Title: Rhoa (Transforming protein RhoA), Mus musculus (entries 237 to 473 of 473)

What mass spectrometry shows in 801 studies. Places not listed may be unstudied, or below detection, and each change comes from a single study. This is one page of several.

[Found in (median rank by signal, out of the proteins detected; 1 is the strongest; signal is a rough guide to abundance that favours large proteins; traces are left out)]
- embryonic heart ventricle — no. 270 of 500 (1 study)
- hematopoietic stem cells — no. 450 of 1400 (2 studies, 180 to 720)
- tear fluid — no. 440 of 1300 (2 studies, 220 to 670)
- muscle satellite cells — no. 640 of 2700 (1 study)
- spermatogonia — no. 850 of 4600 (1 study)
- heart — no. 740 of 3400 (29 studies, middle half 500 to 920)
- muscle stem cells — no. 970 of 5900 (2 studies, 590 to 1300)
- forepaw — no. 750 of 3500 (1 study)
- cortical cultures — no. 830 of 4200 (1 study)
- BV-2 cells — no. 1000 of 6000 (5 studies, 150 to 1400)
- skeletal muscle — no. 760 of 3200 (13 studies, middle half 430 to 1200)
- AML12 cells — no. 850 of 4100 (3 studies, 280 to 1000)
- calvaria — no. 900 of 4600 (1 study)
- LSK hematopoietic stem and progenitor cells — no. 520 of 1500 (1 study)
- small intestine — no. 1000 of 6000 (2 studies, 420 to 1700)
- lung tumor — no. 950 of 5000 (2 studies, 420 to 1500)
- liver — no. 930 of 4700 (82 studies, middle half 670 to 1200)
- jejunum — no. 920 of 4500 (4 studies, 250 to 2600)
- muscle — no. 820 of 3500 (2 studies, 700 to 940)
- small intestine epithelium — no. 950 of 4200 (2 studies, 620 to 1300)
- cone photoreceptors — no. 490 of 1100 (1 study)
- sciatic nerve — no. 840 of 3300 (3 studies, 200 to 1900)
- cerebrospinal fluid — no. 730 of 2500 (2 studies, 650 to 820)
- rod photoreceptors — no. 480 of 1100 (1 study)
- cortical cultures (Mus musculus with Human alphaherpesvirus 1) — no. 950 of 4100 (1 study)
- 8-cell embryo — no. 930 of 3900 (2 studies, 850 to 1000)
- colonic mucus — no. 580 of 1500 (1 study)
- heart infarct border zone — no. 810 of 2900 (1 study)
- MEF cells — no. 1100 of 5100 (1 study)
- LM3 cells — no. 1200 of 5800 (1 study)
- subcutaneous white adipose tissue — no. 1200 of 6100 (3 studies, 760 to 1600)
- ascites — no. 600 of 1500 (2 studies, 550 to 640)
- forebrain — no. 1100 of 4700 (2 studies, 410 to 1700)
- blood plasma — no. 600 of 1400 (3 studies, 530 to 970)
- aortic arch — no. 700 of 1900 (2 studies, 580 to 810)
- hepatocytes — no. 1200 of 5300 (4 studies, 460 to 4500)
- aortic root — no. 840 of 2400 (1 study)
- CLU177 cells — no. 1100 of 4100 (1 study)
- urine — no. 770 of 2000 (1 study)
- ML-1 cells — no. 1400 of 7000 (1 study)
- intestinal crypts — no. 1100 of 4100 (1 study)
- colon epithelial cells — no. 1200 of 4700 (5 studies, 340 to 2700)
- cardiac outflow tract — no. 1400 of 6200 (1 study)
- neural retina — no. 1400 of 6200 (2 studies, 300 to 2500)
- dorsal root ganglion macrophages — no. 790 of 1900 (1 study)
- extensor digitorum longus muscle — no. 1100 of 3400 (2 studies, 400 to 1700)
- Th17 cells — no. 1200 of 4600 (2 studies, 1100 to 1400)
- hippocampal slice culture — no. 800 of 1700 (1 study)
- KP-1 cells — no. 1200 of 3600 (1 study)
- skeletal muscle fibers — no. 850 of 1700 (2 studies, 740 to 960)
- KPK cells — no. 1300 of 3700 (1 study)
- dentate gyrus granule cell layer — no. 1300 of 3700 (1 study)
- cecal submucosal edema — no. 980 of 2100 (1 study)
- reticulocytes — no. 970 of 2000 (1 study)
- gonadal adipose tissue — no. 1800 of 6400 (1 study)
- heart left ventricle — no. 1200 of 2900 (7 studies, 710 to 1500)
- cornea — no. 760 of 1100 (1 study)
- hippocampal CA pyramidal cell layer — no. 1400 of 3800 (1 study)
- neuroblastoma tumor — no. 2100 of 8200 (2 studies, 1800 to 2400)
- peripheral nerve — no. 1300 of 2900 (1 study)
- mammary tumor cells — no. 1300 of 2800 (2 studies, 800 to 1800)
- muscle-tendon junction — no. 1500 of 3400 (1 study)
- embryo head — no. 2300 of 7400 (1 study)
- lymph node fibroblastic reticular cells — no. 1400 of 2800 (1 study)
- primary hepatocytes — no. 2000 of 4900 (2 studies, 1800 to 2100)
- kidney abscess (Mus musculus with Staphylococcus aureus) — no. 1400 of 2100 (1 study)
- midbrain — no. 2200 of 5100 (1 study)
- NSC-34 cells — no. 2500 of 6300 (1 study)
- large intestine — no. 2700 of 7300 (1 study)
- colon epithelium (Mus musculus with Citrobacter rodentium) — no. 2800 of 6300 (1 study)
- MH22a cells — no. 3500 of 6300 (1 study)
- B16-F10 cells — no. 4700 of 7400 (1 study)
- kidney glomerulus — no. 5500 of 8800 (1 study)

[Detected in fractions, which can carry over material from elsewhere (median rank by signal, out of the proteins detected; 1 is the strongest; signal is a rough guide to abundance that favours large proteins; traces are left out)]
- lung, extracellular vesicles — no. 42 of 2600 (1 study)
- lung, nuclear extract — no. 120 of 7400 (1 study)
- C2C12 cells, cytoplasm — no. 120 of 6900 (1 study)
- T-cell blasts, exosomes — no. 95 of 3100 (1 study)
- kidney, nuclear extract — no. 150 of 7200 (1 study)
- brain endothelial cells, extracellular vesicles — no. 160 of 4900 (1 study)
- MC38 cells, culture medium — no. 94 of 1800 (1 study)
- bone marrow neutrophils, neutrophil extracellular traps — no. 160 of 4600 (1 study)
- gonadal white adipocytes, culture medium — no. 200 of 6900 (1 study)
- spleen, amyloid fibrils — no. 21 of 77 (1 study)
- T-cell blasts, T-cell immunological synaptosomes — no. 140 of 3300 (1 study)
- 4T1 cells, small extracellular vesicles — no. 140 of 3300 (2 studies, 120 to 170)
- brain and spinal cord, myelin — no. 170 of 4400 (1 study)
- dermal microvascular endothelial cells, extracellular vesicles — no. 160 of 3300 (1 study)
- bone marrow neutrophils, neutrophil extracellular traps (Mus musculus with SFTS virus) — no. 190 of 4200 (1 study)
- bone marrow, membranes — no. 290 of 8500 (1 study)
- MH-S cells, extracellular vesicles — no. 200 of 4300 (1 study)
- brain microvessels, microvascular fragments — no. 310 of 9100 (1 study)
- dental epithelium, cytoplasm — no. 93 of 790 (1 study)
- dental epithelium, nucleus — no. 150 of 2000 (1 study)
- 67NR cells, extracellular vesicles — no. 77 of 510 (1 study)
- induced regulatory T cells, cell surface — no. 170 of 2400 (1 study)
- bone marrow, cytoplasm — no. 300 of 7300 (1 study)
- cultured cancer cell lines, extracellular vesicles — no. 130 of 1400 (1 study)
- cytotoxic T cells, extracellular vesicles — no. 120 of 1100 (2 studies, 63 to 170)
- cortical neurons, membranes — no. 160 of 1900 (1 study)
- striatum, synaptosomes — no. 330 of 7800 (1 study)
- liver, nuclear extract — no. 310 of 6500 (1 study)
- RAW264.7 cells, exosomes — no. 110 of 790 (1 study)
- mesothelial cells, cytosol — no. 270 of 4200 (1 study)
- small intestinal epithelial cells, membranes — no. 340 of 6400 (1 study)
- spleen, integral membranes — no. 200 of 2200 (1 study)
- lung, integral membranes — no. 200 of 2200 (1 study)
- GT1-7 cells, light organelle pellet — no. 260 of 3500 (1 study)
- brain, myelin — no. 100 of 550 (3 studies, 100 to 110)
- intestine, integral membranes — no. 200 of 1900 (1 study)
- brain, extracellular vesicles — no. 260 of 2900 (2 studies, 170 to 340)
- cerebral cortex, synaptosomes — no. 390 of 6400 (2 studies, 280 to 500)
- frontal cortex, synaptosomes — no. 270 of 3000 (1 study)
- RAW264.7 osteoclast-like cells, extracellular vesicles — no. 120 of 610 (1 study)
- pancreatic ductal adenocarcinoma cells, integrin adhesion complexes — no. 100 of 420 (1 study)
- RAW264.7 cells, phagosomes — no. 270 of 2800 (1 study)
- TKE2 cells, extracellular vesicles — no. 180 of 1200 (1 study)
- inferior colliculus, synaptosome-enriched P2 fraction — no. 360 of 4700 (1 study)
- K7M2 cells, extracellular vesicles — no. 140 of 700 (1 study)
- forebrain, integral membranes — no. 240 of 1900 (1 study)
- kidney, integral membranes — no. 220 of 1700 (1 study)
- 4T1 cells, big extracellular vesicles — no. 130 of 620 (1 study)
- spinal cord, insoluble fraction — no. 330 of 3800 (1 study)
- MC3T3-E1 cells, matrix vesicles — no. 220 of 1600 (1 study)
- cerebellum, synaptic membranes — no. 310 of 3000 (1 study)
- HCA1 hepatocellular carcinoma cells, extracellular vesicles — no. 130 of 560 (1 study)
- embryonic stem cells, cytosol — no. 340 of 3300 (1 study)
- hippocampus, synaptosomes — no. 420 of 4800 (5 studies, 300 to 500)
- primary myoblasts, cytoplasm — no. 380 of 3800 (1 study)
- E0771 LM2 cells, plasma membrane — no. 350 of 3300 (1 study)
- blood plasma, extracellular vesicles — no. 270 of 1700 (2 studies, 160 to 370)
- urinary bladder, integral membranes — no. 280 of 1800 (1 study)
- tail tendon, high salt/SDS extract — no. 230 of 1100 (1 study)
- Melan-A cells, extracellular vesicles — no. 200 of 830 (1 study)
- embryonic stem cells, nucleus — no. 450 of 4200 (1 study)
- cerebral cortex, cytosol — no. 640 of 8200 (1 study)
- synaptosomes — no. 390 of 3000 (1 study)
- prefrontal cortex, synaptic membranes — no. 400 of 3100 (1 study)
- kidney, extracted fraction — no. 350 of 2300 (1 study)
- hippocampus, autophagic vesicles — no. 320 of 1800 (1 study)
- mesothelial cells, membranes — no. 580 of 6000 (1 study)
- brain, synaptic vesicles — no. 420 of 3100 (1 study)
- heart, integral membranes — no. 250 of 1100 (1 study)
- B16-F10 cells, extracellular vesicles — no. 300 of 1500 (1 study)
- cancer-associated fibroblasts, culture medium — no. 450 of 3400 (1 study)
- GT1-7 cells, mitochondria — no. 460 of 3400 (1 study)
- sciatic nerve, myelin — no. 250 of 1000 (1 study)
- bone marrow-derived dendritic cells, phagosomes — no. 380 of 2300 (1 study)
- cerebral cortex, synaptic membranes — no. 270 of 1100 (1 study)
- pancreas, extracellular matrix-enriched fraction — no. 280 of 1200 (1 study)
- hippocampus, cytosol — no. 730 of 7800 (1 study)
- brain endothelial cells, culture medium — no. 380 of 2000 (1 study)
- B16-F1 cells, extracellular vesicles — no. 320 of 1500 (1 study)
- C2C12 cells, nucleus — no. 650 of 5800 (1 study)
- small intestinal epithelial cells, cytosol — no. 620 of 4900 (1 study)
- striatum, synaptic membranes — no. 480 of 3000 (1 study)
- hepatic stellate cells, cytosol — no. 500 of 3100 (1 study)
- skeletal muscle, integral membranes — no. 300 of 1100 (1 study)
- liver, post-nuclear supernatant — no. 570 of 3800 (1 study)
- heart, membranes — no. 580 of 3800 (2 studies, 400 to 760)
- hippocampus, synaptic membranes — no. 510 of 2900 (1 study)
- bone marrow-derived macrophages, phagosomes — no. 440 of 2100 (1 study)
- retina, membranes — no. 630 of 4200 (1 study)
- brown adipocytes, mitochondria — no. 560 of 3200 (1 study)
- brain, membranes — no. 620 of 3900 (3 studies, 480 to 730)
- heart, mitochondria — no. 450 of 2000 (3 studies, 300 to 670)
- brain, mitochondria — no. 550 of 2700 (2 studies, 480 to 620)
- liver, cytoplasm — no. 880 of 6600 (1 study)
- iKras PDAC cells, OOPS organic phase — no. 560 of 2600 (1 study)
- liver, membranes — no. 740 of 3500 (1 study)
- astrocytes, culture medium — no. 750 of 3400 (1 study)
- stem cells, chromatin — no. 880 of 4600 (1 study)
- hippocampus, FACS-sorted mossy fiber synaptosomes — no. 650 of 2400 (1 study)
- neocortex, polysomes — no. 580 of 2000 (1 study)
- brown adipose tissue, mitochondria — no. 870 of 4300 (1 study)
- tail tendon, soluble fraction — no. 670 of 2600 (1 study)
- cerebral cortex, synaptoneurosomes — no. 1300 of 8600 (1 study)
- striatum synaptosomes, synaptosomes — no. 680 of 2500 (1 study)
- liver, extracellular matrix — no. 760 of 2800 (1 study)
- epiblast stem cells, chromatin — no. 910 of 4000 (1 study)
- pancreas, soluble fraction — no. 1100 of 4000 (1 study)
- early differentiated embryonic stem cells, chromatin — no. 1100 of 4200 (1 study)
- hepatic stellate cells, membranes — no. 1100 of 3900 (1 study)
- heart left ventricle, soluble fraction — no. 1100 of 3800 (1 study)

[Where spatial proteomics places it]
- endoplasmic reticulum-golgi intermediate compartment and cis-golgi (UniProt gives cell membrane and cytoplasm) — cortical neurons

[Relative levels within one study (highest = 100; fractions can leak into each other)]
- lung 100, spleen 46, thymus 44, kidney 20
- late 2-cell embryo 100, late 1-cell embryo 80, 4-cell embryo 78, MII oocytes 73, down to blastocyst 45
- lung 100, subcutaneous white adipose tissue 81, brain 73, gonadal adipose tissue 68, down to liver 17
- fractions of neural stem cells: cytosol 100, whole 79, nucleus 36
- cone photoreceptors 100, rod photoreceptors 96, retina 31
- fractions of 4T1 cells: small extracellular vesicles 100, large extracellular vesicles 82, blebbisomes 67, 2800 g pellet 51, down to motile vesicles 39

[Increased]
- Lrpprc knockout vs control [Percoll-purified mitochondria from hearts of mice]: 2× (n=3)
- MYC-driven hepatocellular carcinoma (MYC on) vs normal liver (MYC off) [liver of LAP-tTA/tetO-MYC mice]: 2.3× (n=9)
- hepatocyte-specific Atg7 knockout vs control [cytoplasmic fraction of livers from 3-month-old C57BL/6 mice]: 2×
- hepatocyte Atg7 knockout with p62 S351A vs control [cytoplasmic fraction of livers from 3-month-old C57BL/6 mice]: 1.6×
- IL-4 and IL-33 vs untreated [cultured primary mouse mast cells]: 1.6× (n=4)
- IgE, IL-4 and IL-33 vs untreated [cultured primary mouse mast cells]: 1.5× (n=4)
- monocytic MDSC vs TAM [purified monocytic myeloid-derived suppressor cells differentiated ex vivo from bone marrow of C57BL/6 mice vs ex vivo differentiated bone marrow-derived myeloid cells of C57BL/6 mice cultured in B16F0-MCSF conditioned medium]: 2× (n=3)
- postnatal day 15 vs day 10 [oocytes isolated from mouse ovaries]: 1.7× (n=6)
- Pkp2 conditional knockout vs control [right ventricle of mice]: 1.5× (n=5)

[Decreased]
- low-quality vs standard-quality feeder layer, medium at 6 h [conditioned medium of lethally irradiated mouse 3T3-J2 fibroblast feeder cells]: 3× (n=3)
- low-quality vs standard-quality feeder layer, medium at 16 h [conditioned medium of lethally irradiated mouse 3T3-J2 fibroblast feeder cells]: 2.1× (n=3)
- activated vs naive [primary B cells from mouse lymph nodes]: 2.1× (n=3)
- anti-CD40 (40 h) vs naive [B cells purified from lymph nodes of adult C57BL/6 mice]: 1.5× (n=3)
- anti-CD40 + IL-4 (40 h) vs naive [B cells purified from lymph nodes of adult C57BL/6 mice]: 1.8× (n=3)
- anti-IgM (40 h) vs naive [B cells purified from lymph nodes of adult C57BL/6 mice]: 1.8× (n=3)
- anti-IgM + anti-CD40 (40 h) vs naive [B cells purified from lymph nodes of adult C57BL/6 mice]: 2.3× (n=3); this study has 2 more such comparisons
- mTOR inhibitor (5 days) vs normal E4.5 [single pre-implantation mouse embryos]: 1.7× (n=4)
- Compound 27 Elovl1 inhibitor (7 days) vs vehicle [membrane fraction of bone marrow cells from INR leukemic mice co-cultured with bone marrow endothelial cells]: 2.4× (n=3)
- CD3/CD28 activation for 48 h vs non-stimulated, empty vector [primary CD4+ T cells from mice transduced with an empty vector]: 1.6× (n=4)
- CD3/CD28 stimulation for 48 h vs not stimulated, Foxk1 knockout [CD8+ T cells from wild-type mice]: 1.7× (n=4)
- DEN-induced tumor vs saline-treated liver [mitochondria isolated from liver of adult C3H/HeJ mice]: 2.2× (n=8)
- p62 T352A knock-in vs p62 wild type, both with hepatocyte Atg7 knockout [cytoplasmic fraction of livers from 3-month-old C57BL/6 mice]: 1.7×
- 4F mini-oocytes (day 21) vs in vivo fully grown oocytes [oocyte-like cells (mini-oocytes) induced in culture from mouse embryonic stem cells vs fully grown oocytes collected from ovaries of mice]: 1.7× (n=3)

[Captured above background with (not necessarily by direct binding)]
- anti-RBM5 mouse antibody pull-down vs no-antibody control, R6/2 model [brain tissue of wild-type and R6/2 Huntington's disease model mice, co-immunoprecipitation]: quantified only in HD RBM5 mouse Ab (n=4)
- APEX2 labeling vs APEX2-negative control [streptavidin pull-downs from medial forebrain bundle of adult mice with APEX2 expressed in dopaminergic neurons]: 3.4× (n=4)
- APEX2 labeling vs APEX2-negative control [streptavidin pull-downs from striatum of adult mice with APEX2 expressed in dopaminergic neurons]: 14× (n=4)
- APEX2 labeling vs APEX2-negative control [streptavidin pull-downs from ventral midbrain of adult mice with APEX2 expressed in dopaminergic neurons]: 4.4× (n=4)

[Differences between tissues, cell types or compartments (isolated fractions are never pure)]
- MoVes vs small EVs [extracellular vesicles from mouse 4T1 breast cancer cells]: 2.3× lower (n=3)
- MoVes vs large EVs [extracellular vesicles from mouse 4T1 breast cancer cells]: 2.5× lower (n=3)
- brain capillary fraction vs whole brain lysate [Mus musculus]: 4.2× lower (n=4)
- cerebellum vs hippocampus, males [Mus musculus synaptic membranes]: 1.5× higher (n=4)
- GFP-positive interneurons vs GFP-negative cells, both from sham mice [Mus musculus]: 2.1× lower (n=6)
- GFP-positive interneurons vs GFP-negative cells, both sham [Mus musculus]: 2.4× lower (n=6)
- kidney vs liver, ZT4 [Mus musculus nuclear extract]: 2× higher (n=3)
- Lgr5-high cells vs Lgr5-low cells [Mus musculus]: 1.8× higher (n=12)
- liver vs brain [Mus musculus]: 1.5× lower (n=2)
- lung vs kidney [Mus musculus]: 4.2× higher (n=3)
- lung vs liver [Mus musculus membranes]: 2.8× higher (n=3)
- lung vs liver, ZT7 [Mus musculus nuclear extract]: 2.7× higher (n=3)
- nucleus vs whole cell input [mouse neural stem cells]: 2.2× lower (n=4)
- nucleus vs cytosol [mouse neural stem cells]: 2.8× lower (n=4)
- sorted mast cells vs total peritoneal exudate cells [Mus musculus]: 1.8× higher (n=6)
- TIS vs parental cell lysate [Mus musculus T-cell blasts]: 7.9× higher (n=3)
- exosomes vs parental cell lysate [Mus musculus T-cell blasts]: 19× higher (n=3)
- TIS vs parental cell lysate [Mus musculus T-cell blasts]: 10× higher (n=3)
- exosomes vs parental cell lysate [Mus musculus T-cell blasts]: 5.8× higher (n=3)

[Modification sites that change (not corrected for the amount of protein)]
- Y34 phosphorylation (Q9QUI0): Fgfr2 lacking exon 18 overexpression vs GFP [mouse NMuMG mammary epithelial cells stably expressing the indicated construct]: quantified only in Fgfr2-dE18 (n=4)